Lrp2 (Low-density lipoprotein receptor-related protein 2), Mus musculus

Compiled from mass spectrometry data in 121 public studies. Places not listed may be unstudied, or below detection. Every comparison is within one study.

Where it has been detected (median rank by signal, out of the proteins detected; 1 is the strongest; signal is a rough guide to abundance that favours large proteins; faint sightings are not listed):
kidney; no. 26 of 4600 (29 studies, middle half 12 to 120)
kidney tubules; no. 57 of 6100 (2 studies, 55 to 59)
kidney (Mus musculus with Mouse kidney parvovirus); no. 43 of 2100 (1 study)
urine; no. 22 of 500 (8 studies, middle half 15 to 39)
kidney cortex; no. 44 of 1800 (1 study)
podocytes; no. 120 of 7400 (1 study)
glomerulus; no. 180 of 4200 (5 studies, 23 to 3300)
abscess interface (Mus musculus with Staphylococcus aureus); no. 130 of 2200 (1 study)
retinal progenitor cells; no. 230 of 4700 (1 study)
cortical astrocytes; no. 280 of 6500 (1 study)
kidney abscess (Mus musculus with Staphylococcus aureus); no. 190 of 2100 (1 study)
lung fibroblasts; no. 430 of 7100 (1 study)
type II pneumocytes; no. 280 of 1600 (1 study)
glomeruli; no. 720 of 9700 (1 study)
embryo; no. 680 of 5700 (1 study)
blastocyst; no. 650 of 4200 (5 studies, 69 to 1600)
alveolar type 2 cells; no. 890 of 3700 (1 study)
neural stem cells; no. 830 of 3100 (1 study)
kidney glomerulus; no. 1400 of 8800 (1 study)
renal proximal tubule cells; no. 810 of 2000 (1 study)
sperm; no. 1200 of 4600 (2 studies, 940 to 1500)
head; no. 1500 of 5800 (1 study)
mIMCD3 cells; no. 1500 of 5400 (1 study)
cortical GFP-negative cells; no. 1600 of 4700 (1 study)
calvaria; no. 1600 of 4600 (1 study)
N9 microglia; no. 2200 of 6300 (1 study)
embryonic stem cells; no. 2100 of 5000 (13 studies, middle half 1600 to 2600)
gonadal adipose tissue; no. 2500 of 6400 (1 study)
posterior presomitic mesoderm; no. 2900 of 7400 (1 study)
KPK cells; no. 2200 of 3700 (1 study)
cortical neurons; no. 3000 of 6900 (1 study)
gastruloids; no. 2700 of 5000 (1 study)
cultured microglia; no. 3200 of 7000 (1 study)
forearm bone; no. 3300 of 6400 (1 study)
ML-1 cells; no. 3500 of 7000 (1 study)
lung; no. 3600 of 6800 (10 studies, middle half 2100 to 4000)
pelvis; no. 3400 of 6100 (1 study)
diaphragm; no. 3500 of 6100 (1 study)
femur; no. 3600 of 6200 (1 study)
visceral adipose tissue; no. 3600 of 6300 (2 studies, 1900 to 5300)
somites; no. 4000 of 7500 (1 study)
anterior presomitic mesoderm; no. 4100 of 7500 (1 study)
lung tumor; no. 3600 of 5500 (1 study)
MH22a cells; no. 4000 of 6300 (1 study)
embryonic fibroblasts; no. 4200 of 6500 (3 studies, 4000 to 4600)
spinal cord stem cell cultures; no. 5000 of 7700 (1 study)

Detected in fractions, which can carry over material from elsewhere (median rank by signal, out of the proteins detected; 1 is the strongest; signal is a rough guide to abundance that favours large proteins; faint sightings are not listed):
kidney, extracted fraction; no. 1 of 2300 (1 study)
kidney, integral membranes; no. 2 of 1700 (1 study)
kidney, decellularized extracellular matrix; no. 18 of 110 (1 study)
pluripotent stem cells, chromatin; no. 170 of 5600 (1 study)
kidney, nuclear extract; no. 200 of 7200 (1 study)
kidney, ribosomes; no. 69 of 310 (1 study)
embryonic stem cells, cell surface; no. 140 of 1000 (1 study)
lung, extracellular vesicles; no. 240 of 2600 (1 study)
kidney, mitochondria; no. 230 of 1600 (1 study)
embryonic fibroblasts, culture medium; no. 240 of 820 (1 study)
epiblast stem cells, chromatin; no. 640 of 4000 (1 study)
liver, nuclear extract; no. 920 of 6500 (1 study)
Engelbreth-Holm-Swarm sarcoma, extracellular matrix; no. 470 of 1600 (1 study)
retina, membranes; no. 1100 of 4200 (1 study)
dermal microvascular endothelial cells, extracellular vesicles; no. 970 of 3300 (1 study)

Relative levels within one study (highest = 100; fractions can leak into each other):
kidney 100, skeletal muscle 21, heart 17, cerebellum 17, down to liver 14
kidney 100, brain 7, liver 7
kidney 100, lung 1, spleen 1, thymus 1
cultured microglia 100, BV-2 cells 5
kidney 100, liver 11, brain 8
kidney 100, gonadal adipose tissue 7, lung 4
dorsal spinal cord 100, dorsal root ganglion 41

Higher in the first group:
blastocysts from C57BL/6J female x PWK/PhJ male mice, cultured in vitro from 8-cell embryos vs full-grown oocytes of C57BL/6J female mice; blastocyst vs full-grown oocyte: quantified only in Blastocyst (n=2)
mouse embryonic stem cells (E14TG2a) differentiated towards epiblast-like cells; 24 h of epiblast-like cell induction vs untreated: 32-fold (n=4)
mouse embryonic stem cells (E14TG2a) differentiated towards epiblast-like cells; 48 h of epiblast-like cell induction vs untreated: 62-fold (n=4)
mouse embryonic stem cells (E14TG2a) differentiated towards epiblast-like cells; 72 h of epiblast-like cell induction vs untreated: 49-fold (n=4)
mouse E14Tg2a embryonic stem cells; serum/LIF steady state vs 2iL ground state: 14-fold (n=3)
mouse E14Tg2a embryonic stem cells; epiblast-like stem cells (72 h) vs 2iL ground state: 34-fold (n=3)
mouse E14Tg2a embryonic stem cells; 2iL to serum/LIF for 1 day vs 2iL: 17-fold (n=3)
mouse E14Tg2a embryonic stem cells; 2iL to serum/LIF for 3 days vs 2iL: 36-fold (n=3); this study has 4 more such comparisons
mouse CCE embryonic stem cells; Lsd1 knockout vs wild type: 1.3-fold (n=4)
epiblast-like cells differentiated for 48 h from mouse J1 embryonic stem cells vs naive mouse J1 embryonic stem cells cultured in 2i/LIF; epiblast-like cells (48 h differentiation) vs naive embryonic stem cells, both wild type: 4.8-fold (n=3)
mouse embryonic stem cell-derived gastruloids; 48 h vs 0 h: 3.5-fold (n=3)
Slc33a1 knockout KPK mouse lung cancer cells; Slc33a1 knockout with empty vector vs Slc33a1 cDNA add-back: 2.5-fold (n=3)
lung tissue of mice; bleomycin-induced fibrosis at day 28 vs healthy day 0: 1.6-fold (n=4)
tear fluid of C57BL/6 mice; aged vs young, in males: 2.2-fold (n=11)
tear fluid of C57BL/6 mice; female vs male, in aged mice: 3.2-fold (n=9)

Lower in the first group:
adipocyte-derived extracellular vesicles from epididymal white adipose tissue of male C57BL/6J mice, isolated by ultracentrifugation; obese vs lean mice, ultracentrifugation-isolated AdEVs: 4-fold (n=4)
single pre-implantation mouse embryos; FOXO inhibitor vs none, both under mTOR inhibitor for 5 days: 2.9-fold (n=4)
single pre-implantation mouse embryos; FOXO inhibitor vs none, both with L-carnitine under mTOR inhibitor for 2 days: 1.8-fold (n=4)
single pre-implantation mouse embryos; FOXO inhibitor vs none, both with L-carnitine under mTOR inhibitor for 5 days: 5.3-fold (n=5)
brain of C57BL/6J mice; 4 weeks vs 1 week of age: 1.9-fold (n=9)
46C mouse embryonic stem cells; 2i + LIF medium vs serum + LIF medium: 4-fold (n=2)
mouse CCE embryonic stem cells; wild-type LSD1 rescue vs Lsd1 knockout: 1.5-fold (n=4)
mouse embryonic stem cell-derived gastruloids; 96 h vs 0 h: 2.4-fold (n=3)
mouse embryonic stem cell-derived gastruloids; 72 h vs 0 h: 6.5-fold (n=3)
mouse embryonic stem cell-derived gastruloids; 120 h vs 0 h: 11-fold (n=3)
kidney of adult mice; unilateral ureteral obstruction vs sham operation: 10-fold (n=5)
kidney of mice with hepatocyte-specific Uox deletion and control mice; liver-specific Uox knockout vs control: 1.8-fold (n=6)
neural stem cells differentiated in culture from mouse E14 embryonic stem cells; Mettl9 knockout vs wild type: 2.9-fold (n=3)
24 h urine collections from adult LRP2(fl/fl);apoE-Cre mice; proximal tubule megalin deletion vs Cre-negative control, before cardiac arrest and CPR: 9.1-fold (n=2)

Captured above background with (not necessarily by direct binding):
streptavidin pull-downs after antibody-targeted ProtA-Turbo biotinylation in mouse embryonic stem cells; H3K9me3-targeted ProtA-Turbo vs IgG-targeted control, in Suv39h wild-type cells: 2.2-fold (n=2)
streptavidin pull-downs of mitochondrial proximity-labeled proteins from dissociated kidney cells of healthy C57BL/6 mice; photocatalyst CAT-S labeling vs no-catalyst control: 2.6-fold (n=3)
anti-FLAG pull-downs from conditionally immortalized mouse podocytes (hsMPs) expressing 3XFLAG-tagged protein; 3XFLAG-YAP pull-down vs 3XFLAG-Ruby pull-down: quantified only in YAP bait (n=5)

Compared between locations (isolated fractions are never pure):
Mus musculus; abscess interface vs cortex, 10 days post infection: 42-fold lower (n=2)
Mus musculus; brain capillary fraction vs whole brain lysate: 1.9-fold lower (n=4)
Mus musculus; GFP-positive interneurons vs GFP-negative cells, both sham: 4.1-fold lower (n=6)
Mus musculus; dorsal spinal cord vs dorsal root ganglia: 2.1-fold higher (n=6)
FACS-sorted cells from mouse embryonic stem cell-derived gastruloids; GFP-positive vs reporter-negative cells: 1.6-fold lower (n=3)
Mus musculus ribosomes; kidney vs liver: quantified only in Kidney (n=4)
Mus musculus; kidney vs brain: 14-fold higher (n=2)
Mus musculus; kidney vs brain: 12-fold higher (n=2)
Mus musculus nuclear extract; kidney vs liver, ZT4: 5-fold higher (n=3)
Mus musculus; abscess vs cortex, 4 days post infection: 3.8-fold lower (n=3)
Mus musculus; liver vs kidney: 6.4-fold lower (n=4)
Mus musculus; liver vs brain: 1.3-fold higher (n=2)
Mus musculus; lung vs kidney: 85000-fold lower (n=3)

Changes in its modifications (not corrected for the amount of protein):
S4464 phosphorylation (A2ARV4): mouse embryonic stem cells (E14TG2a) differentiated towards epiblast-like cells; 24 h of epiblast-like cell induction vs untreated: 13-fold higher (n=4)
S4464 phosphorylation (A2ARV4): mouse embryonic stem cells (E14TG2a) differentiated towards epiblast-like cells; 72 h of epiblast-like cell induction vs untreated: 12-fold higher (n=4)
S4467 phosphorylation (A2ARV4): mouse embryonic stem cells (E14TG2a) differentiated towards epiblast-like cells; 24 h of epiblast-like cell induction vs untreated: 17-fold higher (n=4)
S4467 phosphorylation (A2ARV4): mouse embryonic stem cells (E14TG2a) differentiated towards epiblast-like cells; 72 h of epiblast-like cell induction vs untreated: 15-fold higher (n=4)
S4577 phosphorylation (A2ARV4): Erk1-knockout, Erk2-null mouse embryonic stem cells expressing analogue-sensitive Erk2 Q103A and inducible cRAF-ErT2; 4OHT induction of cRAF-ErT2 (2 h) vs non-induced, both with DMSO: 1.3-fold higher (n=3)